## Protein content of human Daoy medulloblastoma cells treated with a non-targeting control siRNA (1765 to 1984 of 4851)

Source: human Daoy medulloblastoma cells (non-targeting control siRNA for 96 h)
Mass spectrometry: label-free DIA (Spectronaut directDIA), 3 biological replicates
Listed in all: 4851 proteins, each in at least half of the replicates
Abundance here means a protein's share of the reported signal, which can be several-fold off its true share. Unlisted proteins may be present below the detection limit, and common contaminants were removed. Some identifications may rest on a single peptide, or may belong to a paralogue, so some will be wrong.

FBL rRNA 2'-O-methyltransferase fibrillarin [P22087] [82 ppm]
POLR2A DNA-directed RNA polymerase II subunit RPB1 [P24928] [82 ppm]
OSBPL9 Oxysterol-binding protein-related protein 9 [Q96SU4] [82 ppm]
NSDHL Sterol-4-alpha-carboxylate 3-dehydrogenase, decarboxylating [Q15738] [82 ppm]
ANXA4 Annexin A4 [P09525] [82 ppm]
MSH2 DNA mismatch repair protein Msh2 [P43246] [82 ppm]
VPS18 Vacuolar protein sorting-associated protein 18 homolog [Q9P253] [81 ppm]
CDK7 Cyclin-dependent kinase 7 [P50613] [81 ppm]
GSK3B Glycogen synthase kinase-3 beta [P49841] [81 ppm]
POR NADPH--cytochrome P450 reductase [P16435] [81 ppm]
DYNC1LI2 Cytoplasmic dynein 1 light intermediate chain 2 [O43237] [81 ppm]
CAB39 Calcium-binding protein 39 [Q9Y376] [81 ppm]
YARS2 Tyrosine--tRNA ligase, mitochondrial [Q9Y2Z4] [81 ppm]
CSPG4 Chondroitin sulfate proteoglycan 4 [Q6UVK1] [80 ppm]
IRGQ Immunity-related GTPase family Q protein [Q8WZA9] [80 ppm]
CHP1 Calcineurin B homologous protein 1 [Q99653] [80 ppm]
NIPSNAP1 Protein NipSnap homolog 1 [Q9BPW8] [80 ppm]
PRPF31 U4/U6 small nuclear ribonucleoprotein Prp31 [Q8WWY3] [80 ppm]
NIF3L1 NIF3-like protein 1 [Q9GZT8] [80 ppm]
STX7 Syntaxin-7 [O15400] [80 ppm]
RANBP3 Ran-binding protein 3 [Q9H6Z4] [80 ppm]
SUPT5H Transcription elongation factor SPT5 [O00267] [80 ppm]
MPRIP Myosin phosphatase Rho-interacting protein [Q6WCQ1] [80 ppm]
SOAT1 Sterol O-acyltransferase 1 [P35610] [79 ppm]
BCS1L Mitochondrial chaperone BCS1 [Q9Y276] [79 ppm]
MAGEB1 Melanoma-associated antigen B1 [P43366] [79 ppm]
PITHD1 PITH domain-containing protein 1 [Q9GZP4] [79 ppm]
PSME4 Proteasome activator complex subunit 4 [Q14997] [79 ppm]
EMC7 Endoplasmic reticulum membrane protein complex subunit 7 [Q9NPA0] [79 ppm]
CCN2 CCN family member 2 [P29279] [79 ppm]
USP15 Ubiquitin carboxyl-terminal hydrolase 15 [Q9Y4E8] [79 ppm]
RASA1 Ras GTPase-activating protein 1 [P20936] [79 ppm]
BAIAP2 BAR/IMD domain-containing adapter protein 2 [Q9UQB8] [79 ppm]
ASL Argininosuccinate lyase [P04424] [79 ppm]
NCAPG2 Condensin-2 complex subunit G2 [Q86XI2] [79 ppm]
IGBP1 Immunoglobulin-binding protein 1 [P78318] [79 ppm]
NIBAN1 Protein Niban 1 [Q9BZQ8] [79 ppm]
LAS1L Ribosomal biogenesis protein LAS1L [Q9Y4W2] [79 ppm]
EIF2B2 Translation initiation factor eIF2B subunit beta [P49770] [79 ppm]
CDKAL1 Threonylcarbamoyladenosine tRNA methylthiotransferase [Q5VV42] [78 ppm]
EXOSC2 Exosome complex component RRP4 [Q13868] [78 ppm]
SUCLG1 Succinate--CoA ligase [ADP/GDP-forming] subunit alpha, mitochondrial [P53597] [78 ppm]
NRP2 Neuropilin-2 [O60462] [78 ppm]
CTBP1 C-terminal-binding protein 1 [Q13363] [78 ppm]
ZNRD2 Protein ZNRD2 [O60232] [78 ppm]
SH3PXD2B SH3 and PX domain-containing protein 2B [A1X283] [78 ppm]
AP3D1 AP-3 complex subunit delta-1 [O14617] [78 ppm]
NELFE Negative elongation factor E [P18615] [78 ppm]
GYS1 Glycogen [starch] synthase, muscle [P13807] [78 ppm]
NUP88 Nuclear pore complex protein Nup88 [Q99567] [78 ppm]
PRAF2 PRA1 family protein 2 [O60831] [78 ppm]
DAP3 Small ribosomal subunit protein mS29 [P51398] [78 ppm]
DTYMK Thymidylate kinase [P23919] [78 ppm]
SF3A2 Splicing factor 3A subunit 2 [Q15428] [78 ppm]
PFDN5 Prefoldin subunit 5 [Q99471] [78 ppm]
ECE1 Endothelin-converting enzyme 1 [P42892] [77 ppm]
TBCE Tubulin-specific chaperone E [Q15813] [77 ppm]
NCLN BOS complex subunit NCLN [Q969V3] [77 ppm]
YLPM1 YLP motif-containing protein 1 [P49750] [77 ppm]
ROMO1 Reactive oxygen species modulator 1 [P60602] [77 ppm]
AGFG1 Arf-GAP domain and FG repeat-containing protein 1 [P52594] [77 ppm]
TMED4 Transmembrane emp24 domain-containing protein 4 [Q7Z7H5] [77 ppm]
ALDH9A1 4-trimethylaminobutyraldehyde dehydrogenase [P49189] [77 ppm]
BCCIP BRCA2 and CDKN1A-interacting protein [Q9P287] [77 ppm]
SPTLC2 Serine palmitoyltransferase 2 [O15270] [77 ppm]
PFDN6 Prefoldin subunit 6 [O15212] [77 ppm]
EPHX1 Epoxide hydrolase 1 [P07099] [77 ppm]
POLR2E DNA-directed RNA polymerases I, II, and III subunit RPABC1 [P19388] [77 ppm]
TAP1 Antigen peptide transporter 1 [Q03518] [77 ppm]
LIMA1 LIM domain and actin-binding protein 1 [Q9UHB6] [77 ppm]
ANPEP Aminopeptidase N [P15144] [77 ppm]
QTRT1 Queuine tRNA-ribosyltransferase catalytic subunit 1 [Q9BXR0] [77 ppm]
MICAL2 [F-actin]-monooxygenase MICAL2 [O94851] [77 ppm]
FKBP14 Peptidyl-prolyl cis-trans isomerase FKBP14 [Q9NWM8] [77 ppm]
SHMT1 Serine hydroxymethyltransferase, cytosolic [P34896] [77 ppm]
TRMT10C tRNA methyltransferase 10 homolog C [Q7L0Y3] [77 ppm]
DDX24 ATP-dependent RNA helicase DDX24 [Q9GZR7] [76 ppm]
HEATR3 HEAT repeat-containing protein 3 [Q7Z4Q2] [76 ppm]
SEC11A Signal peptidase complex catalytic subunit SEC11A [P67812] [76 ppm]
TSPO Translocator protein [P30536] [76 ppm]
NUP50 Nuclear pore complex protein Nup50 [Q9UKX7] [76 ppm]
CLASP1 CLIP-associating protein 1 [Q7Z460] [76 ppm]
MRPS16 Small ribosomal subunit protein bS16m [Q9Y3D3] [76 ppm]
THYN1 Thymocyte nuclear protein 1 [Q9P016] [76 ppm]
ITCH E3 ubiquitin-protein ligase Itchy homolog [Q96J02] [76 ppm]
MAP7D1 MAP7 domain-containing protein 1 [Q3KQU3] [76 ppm]
PITRM1 Presequence protease, mitochondrial [Q5JRX3] [76 ppm]
LETM1 Mitochondrial proton/calcium exchanger protein [O95202] [76 ppm]
WDHD1 WD repeat and HMG-box DNA-binding protein 1 [O75717] [76 ppm]
IRF2BP2 Interferon regulatory factor 2-binding protein 2 [Q7Z5L9] [76 ppm]
TMEM214 Transmembrane protein 214 [Q6NUQ4] [76 ppm]
NLN Neurolysin, mitochondrial [Q9BYT8] [76 ppm]
P3H3 Prolyl 3-hydroxylase 3 [Q8IVL6] [76 ppm]
MLEC Malectin [Q14165] [76 ppm]
OSTF1 Osteoclast-stimulating factor 1 [Q92882] [76 ppm]
COL1A2 Collagen alpha-2(I) chain [P08123] [76 ppm]
OXCT1 Succinyl-CoA:3-ketoacid coenzyme A transferase 1, mitochondrial [P55809] [76 ppm]
NUP205 Nuclear pore complex protein Nup205 [Q92621] [76 ppm]
ABCF3 ATP-binding cassette sub-family F member 3 [Q9NUQ8] [75 ppm]
MRE11 Double-strand break repair protein MRE11 [P49959] [75 ppm]
PIGT GPI-anchor transamidase component PIGT [Q969N2] [75 ppm]
PICALM Phosphatidylinositol-binding clathrin assembly protein [Q13492] [75 ppm]
MAP1A Microtubule-associated protein 1A [P78559] [75 ppm]
DNAJA3 DnaJ homolog subfamily A member 3, mitochondrial [Q96EY1] [75 ppm]
MAVS Mitochondrial antiviral-signaling protein [Q7Z434] [75 ppm]
CARHSP1 Calcium-regulated heat-stable protein 1 [Q9Y2V2] [75 ppm]
PRKAR2B cAMP-dependent protein kinase type II-beta regulatory subunit [P31323] [75 ppm]
MKI67 Proliferation marker protein Ki-67 [P46013] [75 ppm]
MRPL51 Large ribosomal subunit protein mL51 [Q4U2R6] [75 ppm]
UFC1 Ubiquitin-fold modifier-conjugating enzyme 1 [Q9Y3C8] [75 ppm]
SRPK1 SRSF protein kinase 1 [Q96SB4] [75 ppm]
CCDC124 Coiled-coil domain-containing protein 124 [Q96CT7] [75 ppm]
ACSL1 Long-chain-fatty-acid--CoA ligase 1 [P33121] [75 ppm]
NDUFA5 NADH dehydrogenase [ubiquinone] 1 alpha subcomplex subunit 5 [Q16718] [75 ppm]
UTP25 U3 small nucleolar RNA-associated protein 25 homolog [Q68CQ4] [75 ppm]
SRP19 Signal recognition particle 19 kDa protein [P09132] [74 ppm]
NUDCD2 NudC domain-containing protein 2 [Q8WVJ2] [74 ppm]
PNN Pinin [Q9H307] [74 ppm]
AMPH Amphiphysin [P49418] [74 ppm]
BCL2L13 Bcl-2-like protein 13 [Q9BXK5] [74 ppm]
CCDC6 Coiled-coil domain-containing protein 6 [Q16204] [74 ppm]
DARS2 Aspartate--tRNA ligase, mitochondrial [Q6PI48] [74 ppm]
MED6 Mediator of RNA polymerase II transcription subunit 6 [O75586] [74 ppm]
CSNK1A1 Casein kinase I isoform alpha [P48729] [74 ppm]
CISD2 CDGSH iron-sulfur domain-containing protein 2 [Q8N5K1] [74 ppm]
LUC7L3 Luc7-like protein 3 [O95232] [74 ppm]
BCAP31 B-cell receptor-associated protein 31 [P51572] [74 ppm]
ACBD3 Golgi resident protein GCP60 [Q9H3P7] [74 ppm]
PARP4 Protein mono-ADP-ribosyltransferase PARP4 [Q9UKK3] [74 ppm]
SQOR Sulfide:quinone oxidoreductase, mitochondrial [Q9Y6N5] [74 ppm]
MPDU1 Mannose-P-dolichol utilization defect 1 protein [O75352] [74 ppm]
CDK9 Cyclin-dependent kinase 9 [P50750] [74 ppm]
CPSF2 Cleavage and polyadenylation specificity factor subunit 2 [Q9P2I0] [74 ppm]
MT-ND1 NADH-ubiquinone oxidoreductase chain 1 [P03886] [74 ppm]
GMPPB Mannose-1-phosphate guanylyltransferase catalytic subunit beta [Q9Y5P6] [74 ppm]
ZC3H15 Zinc finger CCCH domain-containing protein 15 [Q8WU90] [73 ppm]
PPM1A Protein phosphatase 1A [P35813] [73 ppm]
KYAT3 Kynurenine--oxoglutarate transaminase 3 [Q6YP21] [73 ppm]
TBC1D13 TBC1 domain family member 13 [Q9NVG8] [73 ppm]
KPNA1 Importin subunit alpha-5 [P52294] [73 ppm]
GET4 Golgi to ER traffic protein 4 homolog [Q7L5D6] [73 ppm]
DNAJB4 DnaJ homolog subfamily B member 4 [Q9UDY4] [73 ppm]
OSBP Oxysterol-binding protein 1 [P22059] [73 ppm]
ADAM10 Disintegrin and metalloproteinase domain-containing protein 10 [O14672] [73 ppm]
DNAJC13 DnaJ homolog subfamily C member 13 [O75165] [73 ppm]
GTPBP4 GTP-binding protein 4 [Q9BZE4] [73 ppm]
IFI44 Interferon-induced protein 44 [Q8TCB0] [73 ppm]
HIBADH 3-hydroxyisobutyrate dehydrogenase, mitochondrial [P31937] [73 ppm]
TRIM16 Tripartite motif-containing protein 16 [O95361] [73 ppm]
TRMT6 tRNA (adenine(58)-N(1))-methyltransferase non-catalytic subunit TRM6 [Q9UJA5] [73 ppm]
GORASP2 Golgi reassembly-stacking protein 2 [Q9H8Y8] [73 ppm]
AGK Acylglycerol kinase, mitochondrial [Q53H12] [73 ppm]
LSM12 Protein LSM12 [Q3MHD2] [73 ppm]
COPS5 COP9 signalosome complex subunit 5 [Q92905] [73 ppm]
PTGES2 Prostaglandin E synthase 2 [Q9H7Z7] [73 ppm]
COMMD3 COMM domain-containing protein 3 [Q9UBI1] [72 ppm]
DDX19A ATP-dependent RNA helicase DDX19A [Q9NUU7] [72 ppm]
TMEM14C Transmembrane protein 14C [Q9P0S9] [72 ppm]
SUN2 SUN domain-containing protein 2 [Q9UH99] [72 ppm]
WDR18 WD repeat-containing protein 18 [Q9BV38] [72 ppm]
ITPA Inosine triphosphate pyrophosphatase [Q9BY32] [72 ppm]
TBL2 Transducin beta-like protein 2 [Q9Y4P3] [72 ppm]
SACM1L Phosphatidylinositol-3-phosphatase SAC1 [Q9NTJ5] [72 ppm]
GON7 EKC/KEOPS complex subunit GON7 [Q9BXV9] [72 ppm]
DNAJB6 DnaJ homolog subfamily B member 6 [O75190] [71 ppm]
RRP12 RRP12-like protein [Q5JTH9] [71 ppm]
NCAM1 Neural cell adhesion molecule 1 [P13591] [71 ppm]
HDGFL2 Hepatoma-derived growth factor-related protein 2 [Q7Z4V5] [71 ppm]
PRKAR2A cAMP-dependent protein kinase type II-alpha regulatory subunit [P13861] [71 ppm]
ACACA Acetyl-CoA carboxylase 1 [Q13085] [71 ppm]
SMARCA4 SWI/SNF-related matrix-associated actin-dependent regulator of chromatin subfamily A member 4 [P51532] [71 ppm]
DPH5 Diphthine methyl ester synthase [Q9H2P9] [71 ppm]
PNMA2 Paraneoplastic antigen Ma2 [Q9UL42] [71 ppm]
SPEN Msx2-interacting protein [Q96T58] [71 ppm]
JUP Junction plakoglobin [P14923] [71 ppm]
DCTN3 Dynactin subunit 3 [O75935] [71 ppm]
ZFPL1 Zinc finger protein-like 1 [O95159] [71 ppm]
ENY2 Transcription and mRNA export factor ENY2 [Q9NPA8] [71 ppm]
FAM114A2 Protein FAM114A2 [Q9NRY5] [71 ppm]
AVL9 Late secretory pathway protein AVL9 homolog [Q8NBF6] [71 ppm]
CTPS2 CTP synthase 2 [Q9NRF8] [71 ppm]
GTF3C4 General transcription factor 3C polypeptide 4 [Q9UKN8] [71 ppm]
FAM50A Protein FAM50A [Q14320] [70 ppm]
CMAS N-acylneuraminate cytidylyltransferase [Q8NFW8] [70 ppm]
UBE3C Ubiquitin-protein ligase E3C [Q15386] [70 ppm]
RBM42 RNA-binding protein 42 [Q9BTD8] [70 ppm]
PPP1R10 Serine/threonine-protein phosphatase 1 regulatory subunit 10 [Q96QC0] [70 ppm]
VKORC1 Vitamin K epoxide reductase complex subunit 1 [Q9BQB6] [70 ppm]
KDM1A Lysine-specific histone demethylase 1A [O60341] [70 ppm]
MRPL15 Large ribosomal subunit protein uL15m [Q9P015] [70 ppm]
MED12L Mediator of RNA polymerase II transcription subunit 12-like protein [Q86YW9] [70 ppm]
CAMK1 Calcium/calmodulin-dependent protein kinase type 1 [Q14012] [70 ppm]
SLC25A12 Electrogenic aspartate/glutamate antiporter SLC25A12, mitochondrial [O75746] [70 ppm]
POLDIP3 Polymerase delta-interacting protein 3 [Q9BY77] [70 ppm]
PIN1 Peptidyl-prolyl cis-trans isomerase NIMA-interacting 1 [Q13526] [70 ppm]
SMC1A Structural maintenance of chromosomes protein 1A [Q14683] [70 ppm]
SMARCA5 SWI/SNF-related matrix-associated actin-dependent regulator of chromatin subfamily A member 5 [O60264] [70 ppm]
INF2 Inverted formin-2 [Q27J81] [70 ppm]
OPA1 Dynamin-like GTPase OPA1, mitochondrial [O60313] [69 ppm]
DOHH Deoxyhypusine hydroxylase [Q9BU89] [69 ppm]
PALLD Palladin [Q8WX93] [69 ppm]
EXOSC6 Exosome complex component MTR3 [Q5RKV6] [69 ppm]
IKBIP Inhibitor of nuclear factor kappa-B kinase-interacting protein [Q70UQ0] [69 ppm]
PMPCB Mitochondrial-processing peptidase subunit beta [O75439] [69 ppm]
MCMBP Mini-chromosome maintenance complex-binding protein [Q9BTE3] [69 ppm]
METTL1 tRNA (guanine-N(7)-)-methyltransferase [Q9UBP6] [69 ppm]
SNX12 Sorting nexin-12 [Q9UMY4] [69 ppm]
QDPR Dihydropteridine reductase [P09417] [69 ppm]
LRWD1 Leucine-rich repeat and WD repeat-containing protein 1 [Q9UFC0] [69 ppm]
RER1 Protein RER1 [O15258] [69 ppm]
DHPS Deoxyhypusine synthase [P49366] [69 ppm]
PIGK GPI-anchor transamidase [Q92643] [69 ppm]
DCBLD2 Discoidin, CUB and LCCL domain-containing protein 2 [Q96PD2] [69 ppm]
PGM2L1 Glucose 1,6-bisphosphate synthase [Q6PCE3] [69 ppm]
SARS2 Serine--tRNA ligase, mitochondrial [Q9NP81] [69 ppm]
NLE1 Notchless protein homolog 1 [Q9NVX2] [69 ppm]
NAXE NAD(P)H-hydrate epimerase [Q8NCW5] [69 ppm]
NUP54 Nucleoporin p54 [Q7Z3B4] [68 ppm]
NUBP2 Cytosolic Fe-S cluster assembly factor NUBP2 [Q9Y5Y2] [68 ppm]
LYAR Cell growth-regulating nucleolar protein [Q9NX58] [68 ppm]